Proteins of human vitreous fluid from eyes undergoing surgery for epiretinal membrane [1-333 of 666]

Vitreous fluid was aspirated undiluted from the eyes of patients just before pars plana vitrectomy for epiretinal membrane, a thin fibrous sheet that forms on the inner retinal surface. These eyes served as controls in a study of retinal detachment and of the fluid left behind after silicone oil or air tamponade. Vitreous is a largely acellular gel, and its proteins come partly from blood and partly from the surrounding retina and ocular tissues.

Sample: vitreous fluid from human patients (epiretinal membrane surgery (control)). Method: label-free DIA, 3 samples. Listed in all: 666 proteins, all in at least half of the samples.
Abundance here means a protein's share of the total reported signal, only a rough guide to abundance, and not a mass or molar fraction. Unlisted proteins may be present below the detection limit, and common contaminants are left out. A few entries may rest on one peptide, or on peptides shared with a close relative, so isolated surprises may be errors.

1. ALB Albumin: 28%
2. IGK@ IGK@ protein: 8.5%
3. TF Serotransferrin: 7.7%
4. PTGDS Prostaglandin-H2 D-isomerase: 4.6%
5. HEL-214 Epididymis luminal protein 214: 3.9%
6. B4DPR2 cDNA FLJ50830, highly similar to Serum albumin: 2.5%
7. APOA1 Apolipoprotein A-I: 2.4%
8. DKFZp686I04196 Uncharacterized protein DKFZp686I04196: 2.1%
9. SERPINF1 Pigment epithelium-derived factor: 2.1%
10. A2NUT2 Lambda-chain (AA -20 to 215): 1.7%
11. HPX Hemopexin: 1.6%
12. GPX3 Glutathione peroxidase 3: 1.5%
13. SERPINA1 Alpha-1-antitrypsin: 1.5%
14. TTR Transthyretin: 1.4%
15. CLU Clusterin: 1.2%
16. B4E1B2 cDNA FLJ53691, highly similar to Serotransferrin: 1.2%
17. SPP1 Osteopontin: 1.1%
18. ORM1 Alpha-1-acid glycoprotein 1: 0.82%
19. SERPINA3 Alpha-1-antichymotrypsin: 0.63%
20. IGLL1 Immunoglobulin lambda-like polypeptide 1: 0.57%
21. A2M Alpha-2-macroglobulin: 0.56%
22. AFM Afamin: 0.54%
23. RBP3 Retinol-binding protein 3: 0.51%
24. P0DOX7 Immunoglobulin kappa light chain: 0.49%
25. KNG1 Kininogen-1: 0.48%
26. Q9UL77 Myosin-reactive immunoglobulin light chain variable region: 0.47%
27. ORM2 Alpha-1-acid glycoprotein 2: 0.41%
28. GC Vitamin D-binding protein: 0.39%
29. OPTC Opticin: 0.39%
30. DKK3 Dickkopf-related protein 3: 0.38%
31. SERPING1 Plasma protease C1 inhibitor: 0.38%
32. Q9UL78 Myosin-reactive immunoglobulin light chain variable region: 0.37%
33. A0A068LKQ2 Ig heavy chain variable region: 0.34%
34. APOA2 Apolipoprotein A-II: 0.34%
35. CP Ceruloplasmin: 0.33%
36. CST3 Cystatin-C: 0.33%
37. CTSD Cathepsin D: 0.32%
38. V1-19 V1-19 protein: 0.31%
39. AHSG Alpha-2-HS-glycoprotein: 0.3%
40. APOE Apolipoprotein E: 0.29%
41. CUTA Protein CutA: 0.27%
42. Q6ZW64 cDNA FLJ41552 fis, clone COLON2004478, highly similar to Protein Tro alpha1 H,myeloma: 0.25%
43. A0A024RDE6 Secreted phosphoprotein 1 (Osteopontin, bone sialoprotein I, early T-lymphocyte activation 1), isoform CRA_c: 0.25%
44. C3 Complement C3: 0.24%
45. LRG1 Leucine-rich alpha-2-glycoprotein: 0.23%
46. B1N7B8 Cryocrystalglobulin CC1 kappa light chain variable region: 0.23%
47. D9IWP9 Beta-2-glycoprotein I: 0.21%
48. IGKV3-15 Immunoglobulin kappa variable 3-15: 0.21%
49. GSN Gelsolin: 0.2%
50. PSAP Prosaposin: 0.19%
51. SEMA7A Semaphorin-7A: 0.18%
52. A2KBC6 Anti-FactorVIII scFv: 0.18%
53. C4B Complement C4-B: 0.18%
54. SPOCK1 Testican-1: 0.18%
55. A0A0X9TD88 GCT-A3 heavy chain variable region: 0.18%
56. APLP2 Amyloid beta precursor like protein 2: 0.17%
57. IGKV3D-11/IGKV3-11 Immunoglobulin kappa variable 3D-11: 0.17%
58. CLSTN1 Calsyntenin-1: 0.17%
59. EFEMP1 EGF-containing fibulin-like extracellular matrix protein 1: 0.16%
60. Q9UL72 Myosin-reactive immunoglobulin heavy chain variable region: 0.15%
61. A2J1M3 Rheumatoid factor RF-ET5: 0.15%
62. CNMD Leukocyte cell-derived chemotaxin 1: 0.15%
63. A0A125QYY8 IBM-B1 light chain variable region: 0.15%
64. A1BG Alpha-1B-glycoprotein: 0.14%
65. B4E1Z4 cDNA FLJ55673, highly similar to Complement factor B (EC 3.4.21.47): 0.14%
66. IGHA2 Immunoglobulin heavy constant alpha 2: 0.14%
67. ITM2B Integral membrane protein 2B: 0.14%
68. DKFZp781M0386 Uncharacterized protein DKFZp781M0386: 0.14%
69. VCAN Versican core protein: 0.14%
70. CFI Complement factor I: 0.13%
71. F6KPG5 Albumin: 0.13%
72. VTN Vitronectin: 0.13%
73. RNASE1 Ribonuclease pancreatic: 0.12%
74. IGHG4 Immunoglobulin heavy constant gamma 4: 0.12%
75. Q6ZVM5 cDNA FLJ42083 fis, clone TCERX2000613: 0.12%
76. CRYBB2 Beta-crystallin B2: 0.11%
77. IGKV2D-29 Immunoglobulin kappa variable 2D-29: 0.11%
78. ACACA Acetyl-CoA carboxylase 1: 0.11%, found in 2 of 3
79. IGL@ IGL@ protein: 0.1%
80. HP Haptoglobin: 0.1%
81. CNTN1 Contactin-1: 0.1%
82. AMBP Protein AMBP: 0.097%
83. B4GAT1 Beta-1,4-glucuronyltransferase 1: 0.096%
84. IGHV3-72 Immunoglobulin heavy variable 3-72: 0.094%
85. C4A Complement C4-A: 0.093%
86. APOA4 Apolipoprotein A-IV: 0.089%
87. NPC2 NPC intracellular cholesterol transporter 2: 0.088%
88. YIPF3 Protein YIPF3: 0.088%
89. S6BGD6 IgG L chain: 0.086%
90. POTEI POTE ankyrin domain family member I: 0.086%, found in 2 of 3
91. DDX55 ATP-dependent RNA helicase DDX55: 0.082%
92. FCGBP IgGFc-binding protein: 0.081%
93. SERPINC1 Antithrombin-III: 0.08%
94. COL9A2 Collagen alpha-2(IX) chain: 0.08%
95. IGLV8-61 Immunoglobulin lambda variable 8-61: 0.075%
96. V-kappa-1 Rheumatoid factor C6 light chain: 0.075%
97. RS1 Retinoschisin: 0.075%
98. IGKV3D-20 Immunoglobulin kappa variable 3D-20: 0.074%
99. FRZB Secreted frizzled-related protein 3: 0.071%
100. B1APH0 Zinc finger protein basonuclin-2: 0.07%
101. B2M Beta-2-microglobulin: 0.07%
102. S6BGF5 IgG H chain: 0.068%
103. ENPP2 Autotaxin: 0.066%
104. HRG Histidine-rich glycoprotein: 0.064%
105. FSTL1 Follistatin-related protein 1: 0.064%
106. A0A193CHQ9 10E8 heavy chain variable region: 0.063%
107. DKFZp686N02209 Uncharacterized protein DKFZp686N02209: 0.063%
108. IGFBP7 Insulin-like growth factor-binding protein 7: 0.061%
109. APLP1 Amyloid beta precursor like protein 1: 0.06%
110. SERPINF2 Alpha-2-antiplasmin: 0.06%
111. CPE Carboxypeptidase E: 0.06%
112. B4DUV1 Fibulin-1: 0.059%
113. Q9UL83 Myosin-reactive immunoglobulin light chain variable region: 0.059%
114. CRYAA Alpha-crystallin A chain: 0.059%, found in 2 of 3
115. Q86TT2 Full-length cDNA clone CS0DI019YF20 of Placenta of Homo sapiens (human): 0.059%
116. SPON1 Spondin-1: 0.052%
117. CRYGS Gamma-crystallin S: 0.051%
118. SERPINA4 Kallistatin: 0.05%
119. CDH2 Cadherin-2: 0.049%
120. LGALS3BP Galectin-3-binding protein: 0.049%
121. CHI3L1 Chitinase-3-like protein 1: 0.049%
122. P2RX3 P2X purinoceptor 3: 0.048%
123. BTD Biotinidase: 0.048%
124. OAF Out at first protein homolog: 0.046%
125. H2BC12/H2BC12L/H2BC5 Histone H2B type 1-K: 0.046%
126. S6AWE6 IgG L chain: 0.046%
127. ABI3BP Target of Nesh-SH3: 0.045%
128. CRYBB1 Beta-crystallin B1: 0.045%, found in 2 of 3
129. A8K5T0 cDNA FLJ75416, highly similar to Homo sapiens complement factor H (CFH), mRNA: 0.045%
130. A0A125U0U7 MS-C1 heavy chain variable region: 0.044%
131. H4C1 Histone H4: 0.044%
132. HSPD1 60 kDa heat shock protein, mitochondrial: 0.044%
133. B3KX75 cDNA FLJ44930 fis, clone BRAMY3015549, highly similar to Neural cell adhesion molecule L1-like protein: 0.043%
134. APP Amyloid-beta precursor protein: 0.043%
135. DKFZp779H1622 Uncharacterized protein DKFZp779H1622: 0.042%
136. CADM1 Cell adhesion molecule 1: 0.042%
137. FGB Fibrinogen beta chain: 0.042%
138. OMG Oligodendrocyte-myelin glycoprotein: 0.041%
139. HBB Hemoglobin subunit beta: 0.041%
140. Q9UL90 Myosin-reactive immunoglobulin heavy chain variable region: 0.041%
141. WIF1 Wnt inhibitory factor 1: 0.04%
142. H2AC4/H2AC11/H2AC7 Histone H2A type 1-B/E: 0.039%
143. A0A0X9UWL5 GCT-A5 light chain variable region: 0.039%
144. PLG Plasminogen: 0.038%
145. DKFZp686G11190 Uncharacterized protein DKFZp686G11190: 0.038%
146. AGT Angiotensinogen: 0.038%
147. RBP4 Retinol-binding protein 4: 0.037%
148. A0A0X9UWK7 MS-D4 heavy chain variable region: 0.037%
149. TMEM198 Transmembrane protein 198: 0.036%
150. FAM3C Protein FAM3C: 0.036%
151. ITIH1 Inter-alpha-trypsin inhibitor heavy chain H1: 0.036%
152. HEXB Beta-hexosaminidase subunit beta: 0.035%
153. PEBP4 Phosphatidylethanolamine-binding protein 4: 0.035%
154. ITIH2 Inter-alpha-trypsin inhibitor heavy chain H2: 0.035%
155. C1S Complement C1s subcomponent: 0.035%
156. IGHM Immunoglobulin heavy constant mu: 0.035%
157. Q9UL89 Myosin-reactive immunoglobulin heavy chain variable region: 0.035%
158. B1N7B6 Cryocrystalglobulin CC1 heavy chain variable region: 0.034%
159. RPL11 Large ribosomal subunit protein uL5: 0.034%
160. SOD3 Extracellular superoxide dismutase [Cu-Zn]: 0.033%
161. C9 Complement component C9: 0.033%
162. AZGP1 Zinc-alpha-2-glycoprotein: 0.033%
163. FUCA1 Tissue alpha-L-fucosidase: 0.032%
164. F2 Prothrombin: 0.032%
165. Q0ZCF6 Immunglobulin heavy chain variable region: 0.032%
166. SCG2 Secretogranin-2: 0.031%
167. V1-22 V1-22 protein: 0.031%
168. S6BAR0 IgG L chain: 0.031%
169. SERPINI1 Neuroserpin: 0.031%
170. ITIH4 Inter-alpha-trypsin inhibitor heavy chain H4: 0.03%
171. FGA Fibrinogen alpha chain: 0.03%
172. FGG Fibrinogen gamma chain: 0.029%
173. SERPIND1 Heparin cofactor 2: 0.029%
174. LUM Lumican: 0.029%
175. IGH@ IGH@ protein: 0.029%
176. V1-13 V1-13 protein: 0.029%
177. CD14 Monocyte differentiation antigen CD14: 0.028%
178. GNS N-acetylglucosamine-6-sulfatase: 0.027%
179. CRTAC1 Cartilage acidic protein 1: 0.027%
180. A0A1C9J6R6 B cell receptor kappa chain variable region: 0.026%
181. Q0ZCI6 Immunglobulin heavy chain variable region: 0.026%, found in 2 of 3
182. P0DOX2 Immunoglobulin alpha-2 heavy chain: 0.026%
183. SPARCL1 SPARC-like protein 1: 0.025%
184. IGHV4-34 Immunoglobulin heavy variable 4-34: 0.025%
185. IMPG1 Interphotoreceptor matrix proteoglycan 1: 0.025%
186. CPB2 Carboxypeptidase B2: 0.025%
187. PRELP Prolargin: 0.024%
188. LYZ Lysozyme C: 0.024%
189. IGFBP6 Insulin-like growth factor-binding protein 6: 0.024%
190. PGLYRP2 N-acetylmuramoyl-L-alanine amidase: 0.024%
191. PIK3IP1 Phosphoinositide-3-kinase-interacting protein 1: 0.024%
192. RTBDN Retbindin: 0.023%
193. TIMP1 Metalloproteinase inhibitor 1: 0.023%
194. IGHV3-49 Immunoglobulin heavy variable 3-49: 0.023%
195. TPP1 Tripeptidyl-peptidase 1: 0.023%
196. A0A0X9V9B3 MS-F1 light chain variable region: 0.023%
197. IGLV2-11 Immunoglobulin lambda variable 2-11: 0.022%
198. Q8NCL6 cDNA FLJ90170 fis, clone MAMMA1000370, highly similar to Ig alpha-1 chain C region: 0.022%
199. APOD Apolipoprotein D: 0.022%
200. FSTL5 Follistatin-related protein 5: 0.021%
201. SERPINA7 Thyroxine-binding globulin: 0.021%
202. ACTB/ACTG1 Actin, cytoplasmic 1: 0.021%
203. MYOC Myocilin: 0.021%
204. SCG3 Secretogranin-3: 0.021%
205. PRCP Lysosomal Pro-X carboxypeptidase: 0.021%
206. CHGA Chromogranin-A: 0.02%
207. SAG S-arrestin: 0.02%
208. GPR37 Prosaposin receptor GPR37: 0.02%
209. TPI1 Triosephosphate isomerase: 0.02%
210. CFHR1 Complement factor H-related protein 1: 0.02%
211. ATP6AP1 V-type proton ATPase subunit S1: 0.019%
212. SOD1 Superoxide dismutase [Cu-Zn]: 0.019%
213. COL2A1 Collagen alpha-1(II) chain: 0.019%
214. V2-19 V2-19 protein: 0.019%
215. IGKV4-1 Immunoglobulin kappa variable 4-1: 0.019%
216. A0A024R462 Fibronectin 1, isoform CRA_n: 0.019%
217. SAA2-SAA4 SAA2-SAA4 readthrough: 0.018%
218. C8A Complement component C8 alpha chain: 0.018%
219. HEL-213 Epididymis luminal protein 213: 0.018%
220. QSOX1 Sulfhydryl oxidase 1: 0.018%
221. A0A109PSY4 MS-A1 light chain variable region: 0.018%
222. NCL Nucleolin: 0.017%, found in 2 of 3
223. Q9UL86 Myosin-reactive immunoglobulin kappa chain variable region: 0.017%
224. S6BGD4 IgG H chain: 0.017%
225. PTPRZ1 Receptor-type tyrosine-protein phosphatase zeta: 0.017%
226. PLTP Phospholipid transfer protein: 0.017%
227. A2J1N5 Rheumatoid factor RF-ET6: 0.017%
228. QPCT Glutaminyl-peptide cyclotransferase: 0.017%
229. V2-7 V2-7 protein: 0.017%
230. RARRES2 Retinoic acid receptor responder protein 2: 0.017%
231. A0A125QYY9 IBM-B2 heavy chain variable region: 0.016%
232. IGLV3-19 Immunoglobulin lambda variable 3-19: 0.016%
233. LRP2 Low-density lipoprotein receptor-related protein 2: 0.016%
234. Q8NEJ1 Ig-like domain-containing protein: 0.016%, found in 2 of 3
235. SPARC SPARC: 0.016%
236. F5-20 F5-20: 0.016%, found in 2 of 3
237. A0A0X9T7V9 GCT-A4 light chain variable region: 0.016%
238. C1QC Complement C1q subcomponent subunit C: 0.016%
239. DAG1 Dystroglycan 1: 0.016%
240. CTSL Procathepsin L: 0.016%
241. SERPINA6 Corticosteroid-binding globulin: 0.015%
242. CHGB Secretogranin-1: 0.015%
243. DNASE2 Deoxyribonuclease-2-alpha: 0.015%
244. NRCAM Neuronal cell adhesion molecule: 0.015%
245. B4DPQ0 cDNA FLJ75066, highly similar to Homo sapiens complement component 1, r subcomponent (C1R), mRNA: 0.015%
246. RNASET2 Ribonuclease T2: 0.015%
247. CTSB Cathepsin B: 0.015%
248. PCSK1N ProSAAS: 0.015%
249. PAPPA2 Pappalysin-2: 0.015%
250. LSAMP Limbic system-associated membrane protein: 0.015%
251. NTM Neurotrimin: 0.015%
252. H3C1 Histone H3.1: 0.014%
253. CPVL Probable serine carboxypeptidase CPVL: 0.014%
254. PKM Pyruvate kinase PKM: 0.014%
255. A0N7J6 REV25-2: 0.014%, found in 2 of 3
256. CTSF Cathepsin F: 0.014%
257. CLEC3B Tetranectin: 0.014%
258. PLXDC2 Plexin domain-containing protein 2: 0.014%
259. PROS1 Vitamin K-dependent protein S: 0.014%
260. NEGR1 Neuronal growth regulator 1: 0.014%
261. ECM1 Extracellular matrix protein 1: 0.014%
262. B3KTW4 cDNA FLJ38868 fis, clone MESAN2013211, highly similar to Protein FAM98A: 0.014%
263. PON1 Serum paraoxonase/arylesterase 1: 0.014%
264. NCAM1 Neural cell adhesion molecule 1: 0.013%
265. TIMP2 Metalloproteinase inhibitor 2: 0.013%
266. CTBS Di-N-acetylchitobiase: 0.013%
267. MMP2 72 kDa type IV collagenase: 0.013%
268. SEZ6 Seizure protein 6 homolog: 0.013%
269. MAN1A1 Mannosyl-oligosaccharide 1,2-alpha-mannosidase IA: 0.013%
270. CLSTN2 Calsyntenin-2: 0.013%
271. CADM2 Cell adhesion molecule 2: 0.012%
272. V1-16 V1-16 protein: 0.012%
273. A2J1M8 Rheumatoid factor RF-IP12: 0.012%
274. LOC340268 Hypothetical gene supported by AB033109; AY101765; NM_015692: 0.012%
275. G1FM90 Anti-Influenza A hemagglutinin heavy chain variable region: 0.012%
276. SCG5 Neuroendocrine protein 7B2: 0.012%
277. VGF Neurosecretory protein VGF: 0.012%
278. CTSZ Cathepsin Z: 0.012%
279. FSTL4 Follistatin-related protein 4: 0.012%
280. JUP Junction plakoglobin: 0.012%
281. Q9BVJ8 Beta-hexosaminidase: 0.012%
282. LBP Lipopolysaccharide-binding protein: 0.012%
283. IGFBP5 Insulin-like growth factor-binding protein 5: 0.011%
284. IGFALS Insulin-like growth factor-binding protein complex acid labile subunit: 0.011%
285. SGPL1 Sphingosine-1-phosphate lyase 1: 0.011%
286. YWHAZ 14-3-3 protein zeta/delta: 0.011%
287. scFv Single-chain Fv: 0.011%
288. MIF Macrophage migration inhibitory factor: 0.011%
289. DKFZp434A0627 Crystallin, gamma S, isoform CRA_a: 0.011%, found in 2 of 3
290. F5 Coagulation factor V: 0.011%
291. C5 Complement C5: 0.011%
292. NELL2 Protein kinase C-binding protein NELL2: 0.011%
293. COL18A1 Collagen alpha-1(XVIII) chain: 0.011%
294. C7 Complement component C7: 0.011%
295. Q96K68 cDNA FLJ14473 fis, clone MAMMA1001080, highly similar to Homo sapiens SNC73 protein (SNC73) mRNA: 0.011%
296. EIF5A Eukaryotic translation initiation factor 5A-1: 0.011%, found in 2 of 3
297. CRYBA4 Beta-crystallin A4: 0.011%, found in 2 of 3
298. ITIH5 Inter-alpha-trypsin inhibitor heavy chain H5: 0.011%
299. SPOCK2 Testican-2: 0.011%
300. IGKV2D-24/IGKV2-24 Probable non-functional immunoglobulin kappa variable 2D-24: 0.011%
301. A0A125U0V2 GCT-A1 heavy chain variable region: 0.011%
302. SELENOP Selenoprotein P: 0.011%
303. MFAP4 Microfibril-associated glycoprotein 4: 0.011%
304. CNDP1 Beta-Ala-His dipeptidase: 0.01%
305. CRYBA1 Beta-crystallin A3: 0.01%, found in 2 of 3
306. A0A0R7FJH5 Coagulation factor XII: 0.01%
307. PEBP1 Phosphatidylethanolamine-binding protein 1: 0.01%
308. A4UCT6 Amyloid-like protein 1 isoform 1: 0.01%
309. FNIP2 Folliculin-interacting protein 2: 0.01%, found in 2 of 3
310. APOC3 Apolipoprotein C-III: 0.01%
311. SERPINA5 Plasma serine protease inhibitor: 0.01%
312. C1QA Complement C1q subcomponent subunit A: 0.01%
313. CPAMD8 C3 and PZP-like alpha-2-macroglobulin domain-containing protein 8: 0.01%
314. LRIT1 Leucine-rich repeat, immunoglobulin-like domain and transmembrane domain-containing protein 1: 0.01%
315. KLKB1 Plasma kallikrein: 0.01%
316. DSP Desmoplakin: 0.01%
317. NCAN Neurocan core protein: 0.0098%
318. HEL180 Epididymis luminal protein 180: 0.0097%, found in 2 of 3
319. TXN Thioredoxin: 0.0096%
320. AGRN Agrin: 0.0096%
321. TYRP1 5,6-dihydroxyindole-2-carboxylic acid oxidase: 0.0096%
322. ENO1 Alpha-enolase: 0.0096%, found in 2 of 3
323. FETUB Fetuin-B: 0.0095%
324. SEMA3B Semaphorin-3B: 0.0095%
325. CALR Calreticulin: 0.0093%
326. NUCB1 Nucleobindin-1: 0.0093%
327. Q6LAM1 Heavy chain of factor I: 0.0093%
328. FUCA2 Plasma alpha-L-fucosidase: 0.0092%
329. HABP2 Factor VII-activating protease: 0.0092%
330. SDF4 45 kDa calcium-binding protein: 0.0092%
331. FBN1 Fibrillin-1: 0.0091%
332. HSPA13 Heat shock 70 kDa protein 13: 0.0091%
333. A0A1W6IYJ0 N90-VRC38.03 heavy chain variable region: 0.0091%, found in 2 of 3

Plasma-derived proteins lead the list: albumin, transferrin, immunoglobulin chains, apolipoprotein A-I, hemopexin and alpha-1-antitrypsin. Eye-characteristic proteins also rank high, including prostaglandin D synthase, pigment epithelium-derived factor, transthyretin, opticin and interphotoreceptor retinoid-binding protein (RBP3). Several abundant proteins appear under more than one database entry, such as albumin and transferrin fragments and many separate immunoglobulin variable regions, so a single protein's amount can be split across rows. Values are each protein's share of the total measured intensity, not absolute amounts.